# Vitis vinifera VIT_17s0000g04490 (Rhodanese domain-containing protein)

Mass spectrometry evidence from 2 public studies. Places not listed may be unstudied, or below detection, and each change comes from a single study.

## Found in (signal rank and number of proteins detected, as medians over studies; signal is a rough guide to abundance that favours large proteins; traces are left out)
• leaf (Vitis vinifera with Grapevine red blotch virus) — rank 99 of 3000 (1 study)
• leaf — rank 100 of 2900 (1 study)
• young leaf — rank 100 of 2400 (1 study)
• young leaf (Vitis vinifera with Grapevine red blotch virus) — rank 100 of 2400 (1 study)
• leaf petiole — rank 440 of 3900 (1 study)
• leaf petiole (Vitis vinifera with Grapevine red blotch virus) — rank 480 of 4000 (1 study)
• berry mesocarp — rank 380 of 1400 (1 study)

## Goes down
• berry mesocarp of Niagara Rosada grapevine; veraison vs pre-veraison: 10× (n=3)
• berry mesocarp of Niagara Rosada grapevine; post-veraison vs pre-veraison: 11× (n=3)